Protein abundance in human DLD1 colorectal cancer cells under DMSO vehicle control (rows 1–315 of 6615)

DLD1 is an established human colorectal adenocarcinoma cell line. These cells were grown in standard culture and given DMSO for 24 hours as the vehicle control in a study of trametinib, a MEK inhibitor that blocks RAS-MAPK signalling, which was tested as a radiosensitizer for rectal cancer. Whole-cell lysates were measured by label-free data-independent acquisition.

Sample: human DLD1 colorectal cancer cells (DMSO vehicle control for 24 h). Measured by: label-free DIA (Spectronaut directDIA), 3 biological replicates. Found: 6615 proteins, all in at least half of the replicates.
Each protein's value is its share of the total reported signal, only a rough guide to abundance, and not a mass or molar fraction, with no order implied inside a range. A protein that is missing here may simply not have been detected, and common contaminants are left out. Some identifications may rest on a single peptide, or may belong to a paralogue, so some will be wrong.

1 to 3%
gene	protein name
ACTB	Actin, cytoplasmic 1
EEF1A1	Elongation factor 1-alpha 1
GAPDH	Glyceraldehyde-3-phosphate dehydrogenase
H4C1	Histone H4
HSP90AB1	Heat shock protein HSP 90-beta
KRT8	Keratin, type II cytoskeletal 8
PKM	Pyruvate kinase PKM

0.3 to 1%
gene name	name
ALDOA	Fructose-bisphosphate aldolase A
ANXA2	Annexin A2
CFL1	Cofilin-1
EEF2	Elongation factor 2
ENO1	Alpha-enolase
H1-4	Histone H1.4
H2AC20/H2AC18	Histone H2A type 2-C
H2BC5/H2BC4/H2BC18/…	Histone H2B type 1-D
H3C15	Histone H3.2
HNRNPA2B1	Heterogeneous nuclear ribonucleoproteins A2/B1
HSP90AA1	Heat shock protein HSP 90-alpha
HSP90B1	Endoplasmin
HSPA8	Heat shock cognate 71 kDa protein
HSPD1	60 kDa heat shock protein, mitochondrial
KRT18	Keratin, type I cytoskeletal 18
KRT19	Keratin, type I cytoskeletal 19
LDHA	L-lactate dehydrogenase A chain
LDHB	L-lactate dehydrogenase B chain
NME2	Nucleoside diphosphate kinase B
PFN1	Profilin-1
PRDX1	Peroxiredoxin-1
TUBA1A	Tubulin alpha-1A chain
TUBA4A	Tubulin alpha-4A chain
TUBB	Tubulin beta chain
TUBB4A	Tubulin beta-4A chain
TUBB4B	Tubulin beta-4B chain
YWHAZ	14-3-3 protein zeta/delta

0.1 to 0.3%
symbol	protein
ACTBL2	Beta-actin-like protein 2
ACTN1	Alpha-actinin-1
AHNAK	Neuroblast differentiation-associated protein AHNAK
AIMP2	Aminoacyl tRNA synthase complex-interacting multifunctional protein 2
ANXA3	Annexin A3
ANXA5	Annexin A5
ATP5F1A	ATP synthase F(1) complex subunit alpha, mitochondrial
ATP5F1B	ATP synthase F(1) complex subunit beta, mitochondrial
CALR	Calreticulin
CANX	Calnexin
CCT2	T-complex protein 1 subunit beta
CCT3	T-complex protein 1 subunit gamma
CCT4	T-complex protein 1 subunit delta
CCT8	T-complex protein 1 subunit theta
CFAP184	Cilia- and flagella-associated protein 184
DDX39B	Spliceosome RNA helicase DDX39B
DDX5	Probable ATP-dependent RNA helicase DDX5
EEF1D	Elongation factor 1-delta
EEF1G	Elongation factor 1-gamma
EFTUD2	116 kDa U5 small nuclear ribonucleoprotein component
EIF4A1	Eukaryotic initiation factor 4A-I
FLNA	Filamin-A
GNPDA1	Glucosamine-6-phosphate deaminase 1
GSTP1	Glutathione S-transferase P
GTF3C4	General transcription factor 3C polypeptide 4
H1-5	Histone H1.5
H2AZ1/H2AZ2	Histone H2A.Z
H2BC26	Histone H2B type 3-B
HMGB1	High mobility group protein B1
HNRNPA1	Heterogeneous nuclear ribonucleoprotein A1
HNRNPAB	Heterogeneous nuclear ribonucleoprotein A/B
HNRNPD	Heterogeneous nuclear ribonucleoprotein D0
HNRNPH1	Heterogeneous nuclear ribonucleoprotein H
HNRNPK	Heterogeneous nuclear ribonucleoprotein K
HNRNPM	Heterogeneous nuclear ribonucleoprotein M
HNRNPU	Heterogeneous nuclear ribonucleoprotein U
HSPA1A/HSPA1B	Heat shock 70 kDa protein 1A
HSPA5	Endoplasmic reticulum chaperone BiP
HSPA9	Stress-70 protein, mitochondrial
HSPB1	Heat shock protein beta-1
HSPH1	Heat shock protein 105 kDa
LMNA	Prelamin-A/C
MDH1	Malate dehydrogenase, cytoplasmic
MDH2	Malate dehydrogenase, mitochondrial
NCL	Nucleolin
NDUFA10	NADH dehydrogenase [ubiquinone] 1 alpha subcomplex subunit 10, mitochondrial
NPM1	Nucleophosmin
PABPC1	Polyadenylate-binding protein 1
PAICS	Bifunctional phosphoribosylaminoimidazole carboxylase/phosphoribosylaminoimidazole succinocarboxamide synthetase
PCBP2	Poly(rC)-binding protein 2
PCNA	Proliferating cell nuclear antigen
PDIA3	Protein disulfide-isomerase A3
PDIA6	Protein disulfide-isomerase A6
PGD	6-phosphogluconate dehydrogenase, decarboxylating
PGK1	Phosphoglycerate kinase 1
PHB1	Prohibitin 1
PHGDH	D-3-phosphoglycerate dehydrogenase
POLA1	DNA polymerase alpha catalytic subunit
PPIA	Peptidyl-prolyl cis-trans isomerase A
PPIB	Peptidyl-prolyl cis-trans isomerase B
PRDX2	Peroxiredoxin-2
PRDX6	Peroxiredoxin-6
PTGES3	Prostaglandin E synthase 3
RAB1A	Ras-related protein Rab-1A
RACK1	Small ribosomal subunit protein RACK1
RAN	GTP-binding nuclear protein Ran
RDX	Radixin
RNF31	E3 ubiquitin-protein ligase RNF31
RPL10A	Large ribosomal subunit protein uL1
RPL12	Large ribosomal subunit protein uL11
RPL13	Large ribosomal subunit protein eL13
RPL13A	Large ribosomal subunit protein uL13
RPL14	Large ribosomal subunit protein eL14
RPL15	Large ribosomal subunit protein eL15
RPL17	Large ribosomal subunit protein uL22
RPL18	Large ribosomal subunit protein eL18
RPL22	Large ribosomal subunit protein eL22
RPL23	Large ribosomal subunit protein uL14
RPL27	Large ribosomal subunit protein eL27
RPL27A	Large ribosomal subunit protein uL15
RPL28	Large ribosomal subunit protein eL28
RPL30	Large ribosomal subunit protein eL30
RPL35	Large ribosomal subunit protein uL29
RPL36	Large ribosomal subunit protein eL36
RPL4	Large ribosomal subunit protein uL4
RPL5	Large ribosomal subunit protein uL18
RPL6	Large ribosomal subunit protein eL6
RPL7A	Large ribosomal subunit protein eL8
RPL8	Large ribosomal subunit protein uL2
RPLP0	Large ribosomal subunit protein uL10
RPS13	Small ribosomal subunit protein uS15
RPS14	Small ribosomal subunit protein uS11
RPS18	Small ribosomal subunit protein uS13
RPS19	Small ribosomal subunit protein eS19
RPS2	Small ribosomal subunit protein uS5
RPS23	Small ribosomal subunit protein uS12
RPS25	Small ribosomal subunit protein eS25
RPS27A	Ubiquitin-ribosomal protein eS31 fusion protein
RPS28	Small ribosomal subunit protein eS28
RPS3	Small ribosomal subunit protein uS3
RPS3A	Small ribosomal subunit protein eS1
RPS4X	Small ribosomal subunit protein eS4, X isoform
RPS5	Small ribosomal subunit protein uS7
RPS6	Small ribosomal subunit protein eS6
RPS7	Small ribosomal subunit protein eS7
RPS8	Small ribosomal subunit protein eS8
RPS9	Small ribosomal subunit protein uS4
SET	Protein SET
SLC25A3	Solute carrier family 25 member 3
SLC25A4	ADP/ATP translocase 1
SLC25A5	ADP/ATP translocase 2
SUB1	Activated RNA polymerase II transcriptional coactivator p15
SYNCRIP	Heterogeneous nuclear ribonucleoprotein Q
TALDO1	Transaldolase
TCP1	T-complex protein 1 subunit alpha
TPI1	Triosephosphate isomerase
TUBB3	Tubulin beta-3 chain
TUFM	Elongation factor Tu, mitochondrial
UBA1	Ubiquitin-like modifier-activating enzyme 1
UGDH	UDP-glucose 6-dehydrogenase
VCP	Transitional endoplasmic reticulum ATPase
VDAC1	Non-selective voltage-gated ion channel VDAC1

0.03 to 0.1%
gene	protein name
ACAA2	3-ketoacyl-CoA thiolase, mitochondrial
ACLY	ATP-citrate synthase
ACSL1	Long-chain-fatty-acid--CoA ligase 1
ACTG1	Actin, cytoplasmic 2
AGR2	Anterior gradient protein 2 homolog
AHCY	Adenosylhomocysteinase
AHSA1	Activator of 90 kDa heat shock protein ATPase homolog 1
ANXA1	Annexin A1
ANXA4	Annexin A4
APRT	Adenine phosphoribosyltransferase
ARF1	ADP-ribosylation factor 1
ARF4	ADP-ribosylation factor 4
ARPC4	Actin-related protein 2/3 complex subunit 4
ATIC	Bifunctional purine biosynthesis protein ATIC
BSG	Basigin
CACYBP	Calcyclin-binding protein
CAND1	Cullin-associated NEDD8-dissociated protein 1
CAP1	Adenylyl cyclase-associated protein 1
CAPN1	Calpain-1 catalytic subunit
CCT5	T-complex protein 1 subunit epsilon
CCT6A	T-complex protein 1 subunit zeta
CCT7	T-complex protein 1 subunit eta
CDC37	Hsp90 co-chaperone Cdc37
CHCHD3	MICOS complex subunit MIC19
CLIC1	Chloride intracellular channel protein 1
CLTC	Clathrin heavy chain 1
CPOX	Oxygen-dependent coproporphyrinogen-III oxidase, mitochondrial
CS	Citrate synthase, mitochondrial
CTSD	Cathepsin D
DDOST	Dolichyl-diphosphooligosaccharide--protein glycosyltransferase 48 kDa subunit
DHX9	ATP-dependent RNA helicase A
DPYSL2	Dihydropyrimidinase-related protein 2
EEF1B2	Elongation factor 1-beta
EIF2S1	Eukaryotic translation initiation factor 2 subunit 1
EIF3C	Eukaryotic translation initiation factor 3 subunit C
EIF4A2	Eukaryotic initiation factor 4A-II
EIF4G2	Eukaryotic translation initiation factor 4 gamma 2
EIF5A	Eukaryotic translation initiation factor 5A-1
EIF6	Eukaryotic translation initiation factor 6
EZR	Ezrin
FABP5	Fatty acid-binding protein 5
FASN	Fatty acid synthase
FLNB	Filamin-B
GANAB	Neutral alpha-glucosidase AB
GLUD1	Glutamate dehydrogenase 1, mitochondrial
GOT2	Aspartate aminotransferase, mitochondrial
GPI	Glucose-6-phosphate isomerase
GSTM3	Glutathione S-transferase Mu 3
GSTO1	Glutathione S-transferase omega-1
H1-2	Histone H1.2
H3BNC9	Cytoplasmic polyadenylation element-binding protein 1
HK1	Hexokinase-1
HNRNPA3	Heterogeneous nuclear ribonucleoprotein A3
HNRNPC	Heterogeneous nuclear ribonucleoproteins C1/C2
HNRNPL	Heterogeneous nuclear ribonucleoprotein L
HSD17B4	Peroxisomal multifunctional enzyme type 2
HSPA4	Heat shock 70 kDa protein 4
HSPE1	10 kDa heat shock protein, mitochondrial
ILF3	Interleukin enhancer-binding factor 3
IMPDH2	Inosine-5'-monophosphate dehydrogenase 2
IPO5	Importin-5
IPO7	Importin-7
IQSEC1	IQ motif and SEC7 domain-containing protein 1
KIF5B	Kinesin-1 heavy chain
KPNB1	Importin subunit beta-1
LMNB1	Lamin-B1
LRPPRC	Leucine-rich PPR motif-containing protein, mitochondrial
MATR3	Matrin-3
MRPL47	Large ribosomal subunit protein uL29m
MTHFD1	C-1-tetrahydrofolate synthase, cytoplasmic
MYH14	Myosin-14
MYO1C	Unconventional myosin-Ic
NACA	Nascent polypeptide-associated complex subunit alpha, muscle-specific form
NAP1L1	Nucleosome assembly protein 1-like 1
NAP1L4	Nucleosome assembly protein 1-like 4
NAPA	Alpha-soluble NSF attachment protein
NCAPH	Condensin complex subunit 2
NONO	Non-POU domain-containing octamer-binding protein
P4HB	Protein disulfide-isomerase
PA2G4	Proliferation-associated protein 2G4
PCBP1	Poly(rC)-binding protein 1
PGAM1	Phosphoglycerate mutase 1
PHB2	Prohibitin-2
PLEC	Plectin
PLS3	Plastin-3
PPA1	Inorganic pyrophosphatase
PPP2R1A	Serine/threonine-protein phosphatase 2A 65 kDa regulatory subunit A alpha isoform
PRDX5	Peroxiredoxin-5, mitochondrial
PRMT1	Protein arginine N-methyltransferase 1
PRRC1	Protein PRRC1
PSAT1	Phosphoserine aminotransferase
PSMA1	Proteasome subunit alpha type-1
PSMA2	Proteasome subunit alpha type-2
PSMA4	Proteasome subunit alpha type-4
PSMA7	Proteasome subunit alpha type-7
PSMB1	Proteasome subunit beta type-1
PTBP1	Polypyrimidine tract-binding protein 1
RAB1B	Ras-related protein Rab-1B
RHOA	Transforming protein RhoA
RPL10	Large ribosomal subunit protein uL16
RPL11	Large ribosomal subunit protein uL5
RPL18A	Large ribosomal subunit protein eL20
RPL19	Large ribosomal subunit protein eL19
RPL23A	Large ribosomal subunit protein uL23
RPL24	Large ribosomal subunit protein eL24
RPL26L1	Ribosomal protein uL24-like
RPL29	Large ribosomal subunit protein eL29
RPL31	Large ribosomal subunit protein eL31
RPL34	Large ribosomal subunit protein eL34
RPL35A	Large ribosomal subunit protein eL33
RPL38	Large ribosomal subunit protein eL38
RPL7	Large ribosomal subunit protein uL30
RPL9	Large ribosomal subunit protein uL6
RPN1	Dolichyl-diphosphooligosaccharide--protein glycosyltransferase subunit 1
RPS10	Small ribosomal subunit protein eS10
RPS10-NUDT3	RPS10-NUDT3 readthrough
RPS11	Small ribosomal subunit protein uS17
RPS12	Small ribosomal subunit protein eS12
RPS15A	Small ribosomal subunit protein uS8
RPS16	Small ribosomal subunit protein uS9
RPS20	Small ribosomal subunit protein uS10
RPS24	Small ribosomal subunit protein eS24
RPSA	Small ribosomal subunit protein uS2
RTN4	Reticulon-4
S100A10	Protein S100-A10
SEPTIN9	Septin-9
SERBP1	SERPINE1 mRNA-binding protein 1
SFPQ	Splicing factor, proline- and glutamine-rich
SHMT2	Serine hydroxymethyltransferase, mitochondrial
SLC12A2	Solute carrier family 12 member 2
SLC25A24	Mitochondrial adenyl nucleotide antiporter SLC25A24
SLC25A6	ADP/ATP translocase 3
SLC3A2	Amino acid transporter heavy chain SLC3A2
SPTBN1	Spectrin beta chain, non-erythrocytic 1
SRP9	Signal recognition particle 9 kDa protein
SRSF1	Serine/arginine-rich splicing factor 1
SRSF3	Serine/arginine-rich splicing factor 3
SRSF6	Serine/arginine-rich splicing factor 6
ST13	Hsc70-interacting protein
STAU1	Double-stranded RNA-binding protein Staufen homolog 1
STIP1	Stress-induced-phosphoprotein 1
SUGT1	Protein SGT1 homolog
TFRC	Transferrin receptor protein 1
TPM3	Tropomyosin alpha-3 chain
TPM4	Tropomyosin alpha-4 chain
TRAP1	Heat shock protein 75 kDa, mitochondrial
TRIM28	Transcription intermediary factor 1-beta
TUBB6	Tubulin beta-6 chain
TUBB8	Tubulin beta-8 chain
UGP2	UTP--glucose-1-phosphate uridylyltransferase
USP10	Ubiquitin carboxyl-terminal hydrolase 10
WDR1	WD repeat-containing protein 1
XRCC5	X-ray repair cross-complementing protein 5
XRCC6	X-ray repair cross-complementing protein 6
YBX1	Y-box-binding protein 1
YWHAB	14-3-3 protein beta/alpha
YWHAE	14-3-3 protein epsilon
YWHAG	14-3-3 protein gamma
YWHAQ	14-3-3 protein theta

Cytoskeletal actin and tubulins, glycolytic enzymes (GAPDH, PKM, ENO1, LDHA, ALDOA, TPI1), histones and HSP90/HSP70 chaperones fill the top of the list, as expected for a fast-growing cancer line. Keratins 8, 18 and 19, the simple-epithelium keratins typical of intestinal carcinoma cells, also rank highly.